Title: OsJ_19827 – Acetyltransferase component of pyruvate dehydrogenase complex, Oryza sativa

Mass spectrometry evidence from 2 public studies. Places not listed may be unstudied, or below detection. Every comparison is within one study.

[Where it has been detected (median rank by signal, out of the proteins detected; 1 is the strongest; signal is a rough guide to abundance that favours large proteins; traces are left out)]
- leaf: no. 840 of 7700 (2 studies, 810 to 870)
- seed: no. 1600 of 6000 (1 study)

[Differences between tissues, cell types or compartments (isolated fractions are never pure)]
- Oryza sativa; seed vs leaf: 2-fold lower (n=3)